Protein content of human cultured adipocytes differentiated from subcutaneous adipose stromal cells, non-targeting sgRNA controls (1 to 199 of 5989)

Stromal vascular cells isolated from abdominal subcutaneous white adipose tissue were expanded and then differentiated into adipocytes over about two weeks with a hormone cocktail of insulin, dexamethasone, IBMX, rosiglitazone, triiodothyronine and transferrin. On day 8 of differentiation the cells were electroporated with Cas9 protein and a non-targeting guide RNA, so they serve as controls for gene-disruption experiments targeting the insulin-induced phospholipase PLCXD1. Insulin was withdrawn the day before harvest, and whole-cell lysates were analysed by label-free mass spectrometry.

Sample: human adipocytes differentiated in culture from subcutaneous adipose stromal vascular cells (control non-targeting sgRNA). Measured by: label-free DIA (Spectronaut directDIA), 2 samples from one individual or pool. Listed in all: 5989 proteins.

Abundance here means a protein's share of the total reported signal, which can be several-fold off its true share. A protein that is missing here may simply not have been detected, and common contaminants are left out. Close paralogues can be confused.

{"Gene name": "H4C1", "Protein name": "Histone H4", "Share (%)": 2}
{"Gene name": "ACTG1", "Protein name": "Actin, cytoplasmic 2", "Share (%)": 1.9}
{"Gene name": "ANXA5", "Protein name": "Annexin A5", "Share (%)": 1.4}
{"Gene name": "FABP4", "Protein name": "Fatty acid-binding protein, adipocyte", "Share (%)": 1.4}
{"Gene name": "MIF", "Protein name": "Macrophage migration inhibitory factor", "Share (%)": 1.2}
{"Gene name": "ANXA2", "Protein name": "Annexin A2", "Share (%)": 1.1}
{"Gene name": "VIM", "Protein name": "Vimentin", "Share (%)": 1.1}
{"Gene name": "SERPINH1", "Protein name": "Serpin H1", "Share (%)": 1}
{"Gene name": "COX7A2", "Protein name": "Cytochrome c oxidase subunit 7A2, mitochondrial", "Share (%)": 0.95}
{"Gene name": "HSPE1", "Protein name": "10 kDa heat shock protein, mitochondrial", "Share (%)": 0.82}
{"Gene name": "EEF1A1", "Protein name": "Elongation factor 1-alpha 1", "Share (%)": 0.8}
{"Gene name": "LGALS1", "Protein name": "Galectin-1", "Share (%)": 0.75}
{"Gene name": "MDH2", "Protein name": "Malate dehydrogenase, mitochondrial", "Share (%)": 0.74}
{"Gene name": "ATP5F1B", "Protein name": "ATP synthase F(1) complex subunit beta, mitochondrial", "Share (%)": 0.69}
{"Gene name": "RPS27A", "Protein name": "Ubiquitin-ribosomal protein eS31 fusion protein", "Share (%)": 0.65}
{"Gene name": "AOC3", "Protein name": "Amine oxidase [copper-containing] 3", "Share (%)": 0.6}
{"Gene name": "P4HB", "Protein name": "Protein disulfide-isomerase", "Share (%)": 0.59}
{"Gene name": "TUBB4B", "Protein name": "Tubulin beta-4B chain", "Share (%)": 0.59}
{"Gene name": "CD36", "Protein name": "Platelet glycoprotein 4", "Share (%)": 0.55}
{"Gene name": "GAPDH", "Protein name": "Glyceraldehyde-3-phosphate dehydrogenase", "Share (%)": 0.54}
{"Gene name": "HSPB6", "Protein name": "Heat shock protein beta-6", "Share (%)": 0.54}
{"Gene name": "PRDX6", "Protein name": "Peroxiredoxin-6", "Share (%)": 0.52}
{"Gene name": "PGD", "Protein name": "6-phosphogluconate dehydrogenase, decarboxylating", "Share (%)": 0.52}
{"Gene name": "AKR1C2", "Protein name": "Aldo-keto reductase family 1 member C2", "Share (%)": 0.51}
{"Gene name": "RDX", "Protein name": "Radixin", "Share (%)": 0.49}
{"Gene name": "EPHX1", "Protein name": "Epoxide hydrolase 1", "Share (%)": 0.46}
{"Gene name": "CTSD", "Protein name": "Cathepsin D", "Share (%)": 0.45}
{"Gene name": "COX6B1", "Protein name": "Cytochrome c oxidase subunit 6B1", "Share (%)": 0.45}
{"Gene name": "HSP90AB1", "Protein name": "Heat shock protein HSP 90-beta", "Share (%)": 0.44}
{"Gene name": "THY1", "Protein name": "Thy-1 membrane glycoprotein", "Share (%)": 0.41}
{"Gene name": "ATP5F1A", "Protein name": "ATP synthase F(1) complex subunit alpha, mitochondrial", "Share (%)": 0.39}
{"Gene name": "RPS9", "Protein name": "Small ribosomal subunit protein uS4", "Share (%)": 0.38}
{"Gene name": "ADH1B", "Protein name": "All-trans-retinol dehydrogenase [NAD(+)] ADH1B", "Share (%)": 0.37}
{"Gene name": "EIF5A", "Protein name": "Eukaryotic translation initiation factor 5A-1", "Share (%)": 0.37}
{"Gene name": "CAVIN1", "Protein name": "Caveolae-associated protein 1", "Share (%)": 0.37}
{"Gene name": "DPYSL2", "Protein name": "Dihydropyrimidinase-related protein 2", "Share (%)": 0.36}
{"Gene name": "TUBA1B", "Protein name": "Tubulin alpha-1B chain", "Share (%)": 0.34}
{"Gene name": "CYB5R3", "Protein name": "NADH-cytochrome b5 reductase 3", "Share (%)": 0.34}
{"Gene name": "TXN", "Protein name": "Thioredoxin", "Share (%)": 0.34}
{"Gene name": "RPS4X", "Protein name": "Small ribosomal subunit protein eS4, X isoform", "Share (%)": 0.33}
{"Gene name": "HSP90B1", "Protein name": "Endoplasmin", "Share (%)": 0.32}
{"Gene name": "HSP90AA1", "Protein name": "Heat shock protein HSP 90-alpha", "Share (%)": 0.32}
{"Gene name": "PKM", "Protein name": "Pyruvate kinase PKM", "Share (%)": 0.32}
{"Gene name": "CD63", "Protein name": "CD63 antigen", "Share (%)": 0.3}
{"Gene name": "TPM4", "Protein name": "Tropomyosin alpha-4 chain", "Share (%)": 0.3}
{"Gene name": "ARF3/ARF1", "Protein name": "ADP-ribosylation factor 3", "Share (%)": 0.3}
{"Gene name": "RPS20", "Protein name": "Small ribosomal subunit protein uS10", "Share (%)": 0.29}
{"Gene name": "TUBB", "Protein name": "Tubulin beta chain", "Share (%)": 0.29}
{"Gene name": "TPI1", "Protein name": "Triosephosphate isomerase", "Share (%)": 0.29}
{"Gene name": "CSTB", "Protein name": "Cystatin-B", "Share (%)": 0.28}
{"Gene name": "CAPZA2", "Protein name": "F-actin-capping protein subunit alpha-2", "Share (%)": 0.27}
{"Gene name": "SLC25A4", "Protein name": "ADP/ATP translocase 1", "Share (%)": 0.27}
{"Gene name": "H2BC11", "Protein name": "Histone H2B type 1-J", "Share (%)": 0.27}
{"Gene name": "CD44", "Protein name": "CD44 antigen", "Share (%)": 0.27}
{"Gene name": "RTN3", "Protein name": "Reticulon-3", "Share (%)": 0.27}
{"Gene name": "CRYAB", "Protein name": "Alpha-crystallin B chain", "Share (%)": 0.27}
{"Gene name": "HNRNPA2B1", "Protein name": "Heterogeneous nuclear ribonucleoproteins A2/B1", "Share (%)": 0.26}
{"Gene name": "ALDOA", "Protein name": "Fructose-bisphosphate aldolase A", "Share (%)": 0.25}
{"Gene name": "CLTC", "Protein name": "Clathrin heavy chain 1", "Share (%)": 0.25}
{"Gene name": "CALU", "Protein name": "Calumenin", "Share (%)": 0.25}
{"Gene name": "CS", "Protein name": "Citrate synthase, mitochondrial", "Share (%)": 0.25}
{"Gene name": "GPD1", "Protein name": "Glycerol-3-phosphate dehydrogenase [NAD(+)], cytoplasmic", "Share (%)": 0.25}
{"Gene name": "SOD1", "Protein name": "Superoxide dismutase [Cu-Zn]", "Share (%)": 0.24}
{"Gene name": "GSTO1", "Protein name": "Glutathione S-transferase omega-1", "Share (%)": 0.24}
{"Gene name": "PRDX5", "Protein name": "Peroxiredoxin-5, mitochondrial", "Share (%)": 0.24}
{"Gene name": "CYB5A", "Protein name": "Cytochrome b5", "Share (%)": 0.24}
{"Gene name": "LAMP1", "Protein name": "Lysosome-associated membrane glycoprotein 1", "Share (%)": 0.23}
{"Gene name": "TALDO1", "Protein name": "Transaldolase", "Share (%)": 0.23}
{"Gene name": "EHD2", "Protein name": "EH domain-containing protein 2", "Share (%)": 0.23}
{"Gene name": "DECR1", "Protein name": "2,4-dienoyl-CoA reductase [(3E)-enoyl-CoA-producing], mitochondrial", "Share (%)": 0.23}
{"Gene name": "HSPA5", "Protein name": "Endoplasmic reticulum chaperone BiP", "Share (%)": 0.23}
{"Gene name": "ACTN1", "Protein name": "Alpha-actinin-1", "Share (%)": 0.22}
{"Gene name": "LDHA", "Protein name": "L-lactate dehydrogenase A chain", "Share (%)": 0.22}
{"Gene name": "ACSL1", "Protein name": "Long-chain-fatty-acid--CoA ligase 1", "Share (%)": 0.21}
{"Gene name": "HSPA8", "Protein name": "Heat shock cognate 71 kDa protein", "Share (%)": 0.21}
{"Gene name": "RPN1", "Protein name": "Dolichyl-diphosphooligosaccharide--protein glycosyltransferase subunit 1", "Share (%)": 0.2}
{"Gene name": "GBE1", "Protein name": "1,4-alpha-glucan-branching enzyme", "Share (%)": 0.2}
{"Gene name": "RPS18", "Protein name": "Small ribosomal subunit protein uS13", "Share (%)": 0.2}
{"Gene name": "YWHAZ", "Protein name": "14-3-3 protein zeta/delta", "Share (%)": 0.2}
{"Gene name": "PFN1", "Protein name": "Profilin-1", "Share (%)": 0.19}
{"Gene name": "COL6A2", "Protein name": "Collagen alpha-2(VI) chain", "Share (%)": 0.19}
{"Gene name": "PSMA4", "Protein name": "Proteasome subunit alpha type-4", "Share (%)": 0.19}
{"Gene name": "EEF2", "Protein name": "Elongation factor 2", "Share (%)": 0.19}
{"Gene name": "SLC25A3", "Protein name": "Solute carrier family 25 member 3", "Share (%)": 0.19}
{"Gene name": "FHL1", "Protein name": "Four and a half LIM domains protein 1", "Share (%)": 0.19}
{"Gene name": "ARHGDIA", "Protein name": "Rho GDP-dissociation inhibitor 1", "Share (%)": 0.19}
{"Gene name": "RAB1A", "Protein name": "Ras-related protein Rab-1A", "Share (%)": 0.18}
{"Gene name": "LMNA", "Protein name": "Prelamin-A/C", "Share (%)": 0.18}
{"Gene name": "CD59", "Protein name": "CD59 glycoprotein", "Share (%)": 0.18}
{"Gene name": "CTSB", "Protein name": "Cathepsin B", "Share (%)": 0.18}
{"Gene name": "APOE", "Protein name": "Apolipoprotein E", "Share (%)": 0.18}
{"Gene name": "SLC25A5", "Protein name": "ADP/ATP translocase 2", "Share (%)": 0.18}
{"Gene name": "RHOA", "Protein name": "Transforming protein RhoA", "Share (%)": 0.17}
{"Gene name": "RPS15A", "Protein name": "Small ribosomal subunit protein uS8", "Share (%)": 0.17}
{"Gene name": "HTRA1", "Protein name": "Serine protease HTRA1", "Share (%)": 0.17}
{"Gene name": "IDH1", "Protein name": "Isocitrate dehydrogenase [NADP] cytoplasmic", "Share (%)": 0.17}
{"Gene name": "ANXA6", "Protein name": "Annexin A6", "Share (%)": 0.17}
{"Gene name": "YWHAE", "Protein name": "14-3-3 protein epsilon", "Share (%)": 0.17}
{"Gene name": "MGST1", "Protein name": "Microsomal glutathione S-transferase 1", "Share (%)": 0.17}
{"Gene name": "COL6A3", "Protein name": "Collagen alpha-3(VI) chain", "Share (%)": 0.16}
{"Gene name": "TXNDC5", "Protein name": "Thioredoxin domain-containing protein 5", "Share (%)": 0.16}
{"Gene name": "CANX", "Protein name": "Calnexin", "Share (%)": 0.16}
{"Gene name": "FASN", "Protein name": "Fatty acid synthase", "Share (%)": 0.16}
{"Gene name": "SH3BGRL3", "Protein name": "SH3 domain-binding glutamic acid-rich-like protein 3", "Share (%)": 0.16}
{"Gene name": "MDH1", "Protein name": "Malate dehydrogenase, cytoplasmic", "Share (%)": 0.16}
{"Gene name": "RACK1", "Protein name": "Small ribosomal subunit protein RACK1", "Share (%)": 0.15}
{"Gene name": "EEF1D", "Protein name": "Elongation factor 1-delta", "Share (%)": 0.15}
{"Gene name": "AK1", "Protein name": "Adenylate kinase isoenzyme 1", "Share (%)": 0.15}
{"Gene name": "PSMB2", "Protein name": "Proteasome subunit beta type-2", "Share (%)": 0.15}
{"Gene name": "S100A10", "Protein name": "Protein S100-A10", "Share (%)": 0.15}
{"Gene name": "BLVRA", "Protein name": "Biliverdin reductase A", "Share (%)": 0.15}
{"Gene name": "GNS", "Protein name": "N-acetylglucosamine-6-sulfatase", "Share (%)": 0.15}
{"Gene name": "ANXA1", "Protein name": "Annexin A1", "Share (%)": 0.15}
{"Gene name": "PYGB", "Protein name": "Glycogen phosphorylase, brain form", "Share (%)": 0.15}
{"Gene name": "S100A4", "Protein name": "Protein S100-A4", "Share (%)": 0.15}
{"Gene name": "MVD", "Protein name": "Diphosphomevalonate decarboxylase", "Share (%)": 0.15}
{"Gene name": "PRDX2", "Protein name": "Peroxiredoxin-2", "Share (%)": 0.15}
{"Gene name": "DDX39B", "Protein name": "Spliceosome RNA helicase DDX39B", "Share (%)": 0.15}
{"Gene name": "FABP5", "Protein name": "Fatty acid-binding protein 5", "Share (%)": 0.15}
{"Gene name": "TKT", "Protein name": "Transketolase", "Share (%)": 0.15}
{"Gene name": "ANXA4", "Protein name": "Isoform of P09525, Annexin", "Share (%)": 0.14}
{"Gene name": "H2AX", "Protein name": "Histone H2AX", "Share (%)": 0.14}
{"Gene name": "AKR1B1", "Protein name": "Aldo-keto reductase family 1 member B1", "Share (%)": 0.14}
{"Gene name": "RTN4", "Protein name": "Reticulon-4", "Share (%)": 0.14}
{"Gene name": "CAVIN3", "Protein name": "Caveolae-associated protein 3", "Share (%)": 0.14}
{"Gene name": "TUBB2A", "Protein name": "Tubulin beta-2A chain", "Share (%)": 0.14}
{"Gene name": "HSPA1A/HSPA1B", "Protein name": "Heat shock 70 kDa protein 1A", "Share (%)": 0.13}
{"Gene name": "SAR1A", "Protein name": "Small COPII coat GTPase SAR1A", "Share (%)": 0.13}
{"Gene name": "ACADVL", "Protein name": "Very long-chain specific acyl-CoA dehydrogenase, mitochondrial", "Share (%)": 0.13}
{"Gene name": "CAPN2", "Protein name": "Calpain-2 catalytic subunit", "Share (%)": 0.13}
{"Gene name": "MME", "Protein name": "Neprilysin", "Share (%)": 0.13}
{"Gene name": "PDIA3", "Protein name": "Protein disulfide-isomerase A3", "Share (%)": 0.13}
{"Gene name": "ACAA2", "Protein name": "3-ketoacyl-CoA thiolase, mitochondrial", "Share (%)": 0.13}
{"Gene name": "PCYOX1", "Protein name": "Prenylcysteine oxidase 1", "Share (%)": 0.13}
{"Gene name": "PRDX4", "Protein name": "Peroxiredoxin-4", "Share (%)": 0.13}
{"Gene name": "RPL12", "Protein name": "Large ribosomal subunit protein uL11", "Share (%)": 0.13}
{"Gene name": "HADHA", "Protein name": "Trifunctional enzyme subunit alpha, mitochondrial", "Share (%)": 0.13}
{"Gene name": "COX4I1", "Protein name": "Cytochrome c oxidase subunit 4 isoform 1, mitochondrial", "Share (%)": 0.13}
{"Gene name": "HNRNPD", "Protein name": "Heterogeneous nuclear ribonucleoprotein D0", "Share (%)": 0.12}
{"Gene name": "PGRMC2", "Protein name": "Membrane-associated progesterone receptor component 2", "Share (%)": 0.12}
{"Gene name": "RAB5C", "Protein name": "Ras-related protein Rab-5C", "Share (%)": 0.12}
{"Gene name": "GSTP1", "Protein name": "Glutathione S-transferase P", "Share (%)": 0.12}
{"Gene name": "SRSF3", "Protein name": "Serine/arginine-rich splicing factor 3", "Share (%)": 0.12}
{"Gene name": "PPIB", "Protein name": "Peptidyl-prolyl cis-trans isomerase B", "Share (%)": 0.11}
{"Gene name": "MTHFD1", "Protein name": "C-1-tetrahydrofolate synthase, cytoplasmic", "Share (%)": 0.11}
{"Gene name": "HADHB", "Protein name": "Trifunctional enzyme subunit beta, mitochondrial", "Share (%)": 0.11}
{"Gene name": "DBI", "Protein name": "Isoform of P07108, ACB domain-containing protein", "Share (%)": 0.11}
{"Gene name": "RPS13", "Protein name": "Small ribosomal subunit protein uS15", "Share (%)": 0.11}
{"Gene name": "DDT", "Protein name": "D-dopachrome decarboxylase", "Share (%)": 0.11}
{"Gene name": "LMAN2", "Protein name": "Vesicular integral-membrane protein VIP36", "Share (%)": 0.11}
{"Gene name": "HNRNPA1", "Protein name": "Heterogeneous nuclear ribonucleoprotein A1", "Share (%)": 0.11}
{"Gene name": "UGDH", "Protein name": "UDP-glucose 6-dehydrogenase", "Share (%)": 0.11}
{"Gene name": "ENO1", "Protein name": "Alpha-enolase", "Share (%)": 0.11}
{"Gene name": "UCHL1", "Protein name": "Ubiquitin carboxyl-terminal hydrolase isozyme L1", "Share (%)": 0.11}
{"Gene name": "GNB1", "Protein name": "Guanine nucleotide-binding protein G(I)/G(S)/G(T) subunit beta-1", "Share (%)": 0.11}
{"Gene name": "RAB11B", "Protein name": "Ras-related protein Rab-11B", "Share (%)": 0.11}
{"Gene name": "PABPC1", "Protein name": "Polyadenylate-binding protein 1", "Share (%)": 0.11}
{"Gene name": "ARF4", "Protein name": "ADP-ribosylation factor 4", "Share (%)": 0.11}
{"Gene name": "VDAC2", "Protein name": "Non-selective voltage-gated ion channel VDAC2", "Share (%)": 0.11}
{"Gene name": "RPL10A", "Protein name": "Large ribosomal subunit protein uL1", "Share (%)": 0.11}
{"Gene name": "PLIN4", "Protein name": "Isoform of Q96Q06, Perilipin-4", "Share (%)": 0.11}
{"Gene name": "TXNDC17", "Protein name": "Thioredoxin domain-containing protein 17", "Share (%)": 0.11}
{"Gene name": "OTUB1", "Protein name": "Ubiquitin thioesterase OTUB1", "Share (%)": 0.1}
{"Gene name": "GLB1", "Protein name": "Beta-galactosidase", "Share (%)": 0.1}
{"Gene name": "MYH9", "Protein name": "Myosin-9", "Share (%)": 0.1}
{"Gene name": "APMAP", "Protein name": "Adipocyte plasma membrane-associated protein", "Share (%)": 0.1}
{"Gene name": "COL3A1", "Protein name": "Collagen alpha-1(III) chain", "Share (%)": 0.1}
{"Gene name": "PRKAR1A", "Protein name": "cAMP-dependent protein kinase type I-alpha regulatory subunit", "Share (%)": 0.1}
{"Gene name": "POR", "Protein name": "NADPH--cytochrome P450 reductase", "Share (%)": 0.1}
{"Gene name": "VDAC1", "Protein name": "Non-selective voltage-gated ion channel VDAC1", "Share (%)": 0.1}
{"Gene name": "HSD17B4", "Protein name": "Peroxisomal multifunctional enzyme type 2", "Share (%)": 0.1}
{"Gene name": "CYB5B", "Protein name": "Cytochrome b5 type B", "Share (%)": 0.1}
{"Gene name": "GNAS", "Protein name": "Guanine nucleotide-binding protein G(s) subunit alpha isoforms short", "Share (%)": 0.1}
{"Gene name": "RPS10-NUDT3", "Protein name": "RPS10-NUDT3 readthrough, Nudix hydrolase domain-containing protein", "Share (%)": 0.1}
{"Gene name": "CAV1", "Protein name": "Caveolin-1", "Share (%)": 0.099}
{"Gene name": "PAFAH1B2", "Protein name": "Platelet-activating factor acetylhydrolase IB subunit alpha2", "Share (%)": 0.099}
{"Gene name": "PDXK", "Protein name": "Pyridoxal kinase", "Share (%)": 0.098}
{"Gene name": "PPIA", "Protein name": "Peptidyl-prolyl cis-trans isomerase A", "Share (%)": 0.098}
{"Gene name": "COL6A1", "Protein name": "Collagen alpha-1(VI) chain", "Share (%)": 0.097}
{"Gene name": "SPTBN1", "Protein name": "Spectrin beta chain, non-erythrocytic 1", "Share (%)": 0.097}
{"Gene name": "WDR1", "Protein name": "WD repeat-containing protein 1", "Share (%)": 0.097}
{"Gene name": "MTCH2", "Protein name": "Mitochondrial carrier homolog 2", "Share (%)": 0.096}
{"Gene name": "ATP5MG", "Protein name": "ATP synthase F(0) complex subunit g, mitochondrial", "Share (%)": 0.095}
{"Gene name": "DDOST", "Protein name": "Dolichyl-diphosphooligosaccharide--protein glycosyltransferase 48 kDa subunit", "Share (%)": 0.094}
{"Gene name": "SELENBP1", "Protein name": "Methanethiol oxidase", "Share (%)": 0.093}
{"Gene name": "ACTBL2", "Protein name": "Beta-actin-like protein 2", "Share (%)": 0.093}
{"Gene name": "PTPA", "Protein name": "Serine/threonine-protein phosphatase 2A activator", "Share (%)": 0.093}
{"Gene name": "RPL6", "Protein name": "Large ribosomal subunit protein eL6", "Share (%)": 0.092}
{"Gene name": "GLO1", "Protein name": "Lactoylglutathione lyase", "Share (%)": 0.092}
{"Gene name": "RPL11", "Protein name": "Large ribosomal subunit protein uL5", "Share (%)": 0.091}
{"Gene name": "NDUFS8", "Protein name": "NADH dehydrogenase [ubiquinone] iron-sulfur protein 8, mitochondrial", "Share (%)": 0.09}
{"Gene name": "ARPC1B", "Protein name": "Actin-related protein 2/3 complex subunit 1B", "Share (%)": 0.09}
{"Gene name": "BLVRB", "Protein name": "Flavin reductase (NADPH)", "Share (%)": 0.089}
{"Gene name": "RPL27A", "Protein name": "Large ribosomal subunit protein uL15", "Share (%)": 0.089}
{"Gene name": "GPNMB", "Protein name": "Transmembrane glycoprotein NMB", "Share (%)": 0.088}
{"Gene name": "TPT1", "Protein name": "Translationally-controlled tumor protein", "Share (%)": 0.087}
{"Gene name": "CD248", "Protein name": "Endosialin", "Share (%)": 0.087}
{"Gene name": "EEF1G", "Protein name": "Elongation factor 1-gamma", "Share (%)": 0.086}
{"Gene name": "PLBD2", "Protein name": "Putative phospholipase B-like 2", "Share (%)": 0.086}

Classic adipocyte proteins rank near the top, including the fatty acid-binding protein FABP4, the fatty acid translocase CD36, the amine oxidase AOC3, ADH1B and the caveolar protein CAVIN1. Vimentin, SERPINH1 and THY1 are also prominent, consistent with cultures that retain fibroblast-like precursor cells alongside lipid-filled adipocytes. Both replicates are cultures derived from the same single donor, so they do not capture variation between individuals.